== 26S proteasome non-ATPase regulatory subunit 14 (Psmd14) in Mus musculus (entries 1 to 212 of 424) ==

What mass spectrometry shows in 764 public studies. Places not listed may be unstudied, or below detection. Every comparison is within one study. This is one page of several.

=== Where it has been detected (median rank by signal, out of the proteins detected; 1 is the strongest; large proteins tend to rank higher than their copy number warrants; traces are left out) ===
- mini-oocytes: #180 of 6000 (1 study)
- cortical neurons (Mus musculus with West Nile virus): #250 of 4800 (1 study)
- activated splenocytes: #350 of 5000 (1 study)
- MEF cells: #360 of 5100 (1 study)
- C2C12 cells: #390 of 6100 (2 studies, 340 to 450)
- hepatoma cells: #550 of 8600 (1 study)
- lung adenocarcinoma cells: #490 of 5500 (1 study)
- primary neurons: #630 of 9200 (1 study)
- reticulocytes: #300 of 2000 (1 study)
- neural progenitor cells: #470 of 4600 (2 studies, 370 to 570)
- small cell lung cancer cells: #520 of 5700 (1 study)
- embryonic cerebral cortex: #540 of 6200 (2 studies, 510 to 580)
- paw skin: #600 of 6900 (2 studies, 380 to 820)
- retinal progenitor cells: #520 of 4700 (1 study)
- neuroblastoma tumor: #700 of 8200 (2 studies, 570 to 840)
- C2C12 myotubes: #480 of 3700 (4 studies, 340 to 2500)
- IMG microglial cells: #710 of 7700 (2 studies, 560 to 860)
- embryo head: #700 of 7400 (1 study)
- hematopoietic progenitor cells: #660 of 6600 (1 study)
- marginal zone B cells: #570 of 4900 (1 study)
- splenic marginal zone B cells: #570 of 4900 (1 study)
- pluripotent stem cells: #690 of 7000 (1 study)
- gastruloids: #590 of 5000 (1 study)
- Pfa1 cells: #530 of 4100 (1 study)
- spinal cord macrophages: #770 of 8400 (1 study)
- forebrain excitatory neurons: #580 of 4700 (1 study)
- pancreatic cancer organoids: #620 of 5100 (1 study)
- T cells: #620 of 5100 (4 studies, 550 to 1000)
- Hepa 1-6 cells: #700 of 6100 (2 studies, 620 to 770)
- NCU10K cells: #540 of 3600 (1 study)
- activated T cells: #430 of 2300 (1 study)
- CD8+ T cells: #730 of 6500 (15 studies, middle half 620 to 980)
- spermatogonia: #710 of 5900 (2 studies, 600 to 820)
- leukemia stem cells: #730 of 6100 (2 studies, 430 to 1000)
- GT1-7 cells: #580 of 3700 (1 study)
- somites: #830 of 7500 (1 study)
- C2C12 myoblasts: #400 of 1700 (1 study)
- N9 microglia: #770 of 6300 (1 study)
- LM3 cells: #730 of 5800 (1 study)
- pancreatic epithelial cells: #710 of 5400 (1 study)
- mIMCD-3 cells: #690 of 5100 (2 studies, 540 to 850)
- gonadal adipose tissue: #780 of 6400 (1 study)
- sperm: #640 of 4200 (3 studies, 450 to 1300)
- lens: #540 of 3100 (2 studies, 440 to 650)
- BV-2 cells: #760 of 6000 (5 studies, 570 to 840)
- embryonic stem cells: #690 of 4900 (26 studies, middle half 550 to 980)
- NIH-3T3 cells: #650 of 4300 (9 studies, middle half 470 to 720)
- γδT17 cells: #780 of 6100 (1 study)
- calvarial osteoblasts: #700 of 4800 (1 study)
- cortical astrocytes: #810 of 6500 (1 study)
- anterior presomitic mesoderm: #870 of 7500 (1 study)
- blastocyst: #650 of 4200 (5 studies, 340 to 1100)
- granulosa cells: #580 of 3200 (1 study)
- posterior presomitic mesoderm: #870 of 7400 (1 study)
- adipose tissue: #830 of 6500 (1 study)
- pancreas: #890 of 7400 (2 studies, 700 to 1100)
- NSC-34 cells: #820 of 6300 (1 study)
- ovary: #860 of 6900 (2 studies, 510 to 1200)
- cultured microglia: #880 of 7000 (1 study)
- inhibitory forebrain neurons: #640 of 3800 (1 study)
- round spermatids: #820 of 6100 (2 studies, 750 to 890)
- rectus femoris muscle: #540 of 2700 (1 study)
- embryonic fibroblasts: #740 of 4800 (26 studies, middle half 640 to 970)
- blood progenitor cells: #960 of 8300 (1 study)
- mammary tumor cells: #560 of 2800 (2 studies, 550 to 560)
- pancreatic islets: #790 of 5500 (7 studies, 400 to 1200)
- iKras PDAC cells: #760 of 5100 (1 study)
- large intestine: #920 of 7300 (1 study)
- hematopoietic stem cells: #770 of 5100 (2 studies, 740 to 800)
- head: #830 of 5800 (1 study)
- activated B cells: #970 of 7800 (2 studies, 880 to 1100)
- bEnd.3 cells: #810 of 5300 (2 studies, 580 to 1000)
- cortical neurons: #780 of 4900 (9 studies, middle half 640 to 880)
- nucleus pulposus: #730 of 4300 (1 study)
- midbrain: #810 of 5100 (1 study)
- calvaria: #770 of 4600 (1 study)
- cecal submucosal edema: #520 of 2100 (1 study)
- liver sinusoidal endothelial cells: #940 of 6500 (1 study)
- neural stem cells: #740 of 4000 (3 studies, 600 to 800)
- stomach: #1000 of 7700 (3 studies, 960 to 1900)
- dentate gyrus: #810 of 4700 (1 study)
- CD4+ T cells: #920 of 6100 (9 studies, middle half 840 to 1600)
- hippocampal neurons: #1000 of 7300 (2 studies, 580 to 1400)
- immortalized macrophages: #830 of 4900 (1 study)
- soleus muscle: #810 of 4500 (6 studies, 260 to 1600)
- cytotoxic T cells: #980 of 6600 (5 studies, 830 to 1000)
- neocortex: #870 of 5100 (1 study)
- pericytes: #860 of 5000 (1 study)
- muscle-tendon junction: #710 of 3400 (1 study)
- RAW264.7 cells (Mus musculus with Streptococcus suis): #660 of 2800 (1 study)
- pre-B cells: #680 of 3000 (2 studies, 590 to 760)
- lung fibroblasts: #1000 of 7100 (1 study)
- gonadal white adipocytes: #1100 of 7600 (1 study)
- subcutaneous white adipose tissue: #980 of 6100 (3 studies, 840 to 1500)
- thymus: #1100 of 7800 (3 studies, 930 to 1100)
- visceral adipose tissue: #1000 of 6300 (2 studies, 910 to 1100)
- preosteoclasts: #940 of 5600 (1 study)
- Ba/F3 cells: #890 of 4900 (3 studies, 610 to 1000)
- RAW264.7 cells: #910 of 5100 (4 studies, 640 to 1200)
- preCFU-E bone marrow progenitors: #850 of 4400 (1 study)
- fibroblasts: #1000 of 6400 (2 studies, 620 to 1400)
- saliva: #680 of 2700 (1 study)
- full-grown oocytes: #740 of 3200 (2 studies, 460 to 1000)
- testis: #940 of 5200 (9 studies, middle half 620 to 1500)
- cultured hippocampal neurons: #880 of 4400 (1 study)
- cortical thymic epithelial cells: #720 of 2900 (1 study)
- T-cell blasts: #860 of 4100 (1 study)
- spleen T cells: #770 of 3300 (1 study)
- MutuDC cells: #1100 of 6400 (1 study)
- tail tendon: #650 of 2300 (1 study)
- embryo: #990 of 5400 (2 studies, 810 to 1200)
- skin fibroblasts: #990 of 5400 (1 study)
- pancreatic cancer cells: #1100 of 7100 (1 study)
- tenocytes: #1100 of 6200 (1 study)
- glomeruli: #1300 of 9700 (1 study)
- small intestine: #1100 of 6000 (2 studies, 950 to 1200)
- late 1-cell embryo: #990 of 5200 (2 studies, 890 to 1100)
- 8-cell embryo: #850 of 3900 (2 studies, 830 to 870)
- MIN6 cells: #1000 of 5600 (2 studies, 770 to 1300)
- B16-F10 cells: #1200 of 7400 (1 study)
- natural killer cells: #940 of 4600 (2 studies, 860 to 1000)
- BMA3.1A7 cells: #1000 of 5500 (1 study)
- forearm bone: #1100 of 6400 (1 study)
- kidney medullary cells: #910 of 4200 (1 study)
- cardiac outflow tract: #1100 of 6200 (1 study)
- fetal liver HSPCs: #860 of 3800 (1 study)
- bone marrow-derived macrophages: #840 of 3600 (13 studies, middle half 730 to 940)
- bone marrow-derived macrophages (Mus musculus with Mycobacterium avium): #650 of 2100 (1 study)
- subcutaneous adipose tissue: #1100 of 6200 (2 studies, 1100 to 1200)
- J774A.1 cells: #1100 of 5900 (1 study)
- late 2-cell embryo: #1000 of 5200 (2 studies, 870 to 1200)
- back skin: #850 of 3600 (1 study)
- cortical cultures (Mus musculus with Human alphaherpesvirus 1): #910 of 4100 (1 study)
- mast cells: #1200 of 6600 (1 study)
- RIL-175 cells: #620 of 1900 (1 study)
- blood basophils: #860 of 3700 (1 study)
- lung tumor-derived cells: #610 of 1800 (1 study)
- bone marrow pro/pre-B cells: #920 of 4200 (1 study)
- cortical cultures: #940 of 4200 (1 study)
- spleen: #1100 of 6300 (12 studies, middle half 1000 to 1400)
- microglia: #1100 of 5600 (10 studies, middle half 850 to 1400)
- immortalized bone marrow-derived macrophages: #1000 of 5100 (3 studies, 880 to 1700)
- olfactory bulb: #1000 of 4800 (2 studies, 480 to 1500)
- spermatocytes: #1200 of 7000 (1 study)
- bone marrow: #980 of 4400 (4 studies, 780 to 1700)
- LLC cells: #1100 of 5500 (1 study)
- MII oocytes: #1100 of 5200 (3 studies, 1000 to 1100)
- neural retina: #1200 of 6200 (2 studies, 990 to 1300)
- small intestine epithelium: #960 of 4200 (2 studies, 480 to 1400)
- preMegE bone marrow progenitors: #960 of 4200 (1 study)
- primary myoblasts: #1100 of 5000 (2 studies, 1000 to 1100)
- extensor digitorum longus muscle: #870 of 3400 (2 studies, 870 to 880)
- lens fiber cells: #720 of 2300 (1 study)
- muscle stem cells: #1200 of 5900 (2 studies, 900 to 1400)
- morula: #870 of 3300 (3 studies, 160 to 900)
- 3T3-L1 adipocytes: #830 of 3000 (1 study)
- femur: #1200 of 6200 (1 study)
- kidney glomerulus: #1400 of 8800 (1 study)
- dorsal root ganglion: #1400 of 7900 (3 studies, 790 to 3400)
- kidney tubules: #1200 of 6100 (2 studies, 1000 to 1300)
- osteoclasts: #910 of 3400 (1 study)
- spleen B cells: #1200 of 5900 (2 studies, 1100 to 1300)
- reprogrammed hepatocytes: #960 of 3800 (1 study)
- bone marrow neutrophils: #950 of 3700 (4 studies, 610 to 1700)
- type II pneumocytes: #620 of 1600 (1 study)
- oocytes: #940 of 3600 (4 studies, 470 to 1100)
- lymph node T cells: #1300 of 7000 (1 study)
- liver: #1100 of 4800 (90 studies, middle half 870 to 1300)
- left ventricle: #1100 of 4700 (6 studies, 870 to 1200)
- intestinal epithelial cells: #1400 of 7300 (1 study)
- Th17 cells: #1100 of 4600 (2 studies, 350 to 1800)
- prefrontal cortex: #1200 of 5600 (4 studies, 1100 to 1600)
- pulmonary artery smooth muscle cells: #750 of 2200 (1 study)
- B16 cells: #1200 of 5600 (1 study)
- tear fluid: #580 of 1300 (2 studies, 560 to 600)
- CLU177 cells: #1000 of 4100 (1 study)
- E0771 cells: #1300 of 6000 (1 study)
- nucleus accumbens: #990 of 3600 (2 studies, 810 to 1200)
- hepatocytes: #1200 of 4900 (4 studies, 590 to 1800)
- Hoxb8 progenitor cells: #1100 of 4800 (1 study)
- MPC3 cells: #840 of 2500 (1 study)
- cortical projection neurons: #630 of 1400 (1 study)
- intestine: #1500 of 7600 (3 studies, 1400 to 2200)
- Hoxb8-derived macrophages: #1200 of 5100 (2 studies)
- AML12 cells: #1100 of 4100 (3 studies, 620 to 1500)
- heart left ventricle: #1100 of 4600 (4 studies, 680 to 2100)
- Hoxb8-FL cells: #870 of 2600 (1 study)
- skin: #880 of 2700 (3 studies, 650 to 1600)
- brown adipose tissue: #1200 of 4600 (9 studies, middle half 990 to 1300)
- alveolar macrophages: #1100 of 4000 (1 study)
- skeletal muscle: #980 of 3300 (15 studies, middle half 850 to 1300)
- bone marrow-derived dendritic cells: #930 of 2900 (2 studies, 740 to 1100)
- proximal colon: #1300 of 5900 (1 study)
- peripheral nerve: #940 of 2900 (1 study)
- sciatic nerve: #1300 of 5500 (6 studies, 940 to 1800)
- tibialis anterior muscle: #860 of 2400 (2 studies, 750 to 980)
- lymph node fibroblastic reticular cells: #930 of 2800 (1 study)
- jejunum: #1300 of 5400 (3 studies, 1300 to 2100)
- gastrocnemius muscle: #990 of 3100 (6 studies, 740 to 1100)
- spinal cord neural stem cells: #1300 of 5400 (1 study)
- distal colon: #1400 of 6000 (1 study)
- oocytes and preimplantation embryos: #920 of 2600 (1 study)
- cardiac endothelial cells: #840 of 2100 (1 study)
- heart: #1100 of 3700 (31 studies, middle half 980 to 1400)
- monocytic MDSCs: #780 of 1900 (1 study)
- pelvis: #1400 of 6100 (1 study)
- right ventricle: #1300 of 4800 (4 studies, 1100 to 1300)
- intestinal organoids: #1200 of 4600 (3 studies, 580 to 1400)
- Th2 cells: #1500 of 7200 (2 studies, 1300 to 1800)
- bone marrow monocytes: #1200 of 4100 (1 study)
- Y1 cells: #1100 of 3400 (1 study)
- epididymal white adipose tissue: #1400 of 5500 (4 studies, 1200 to 1500)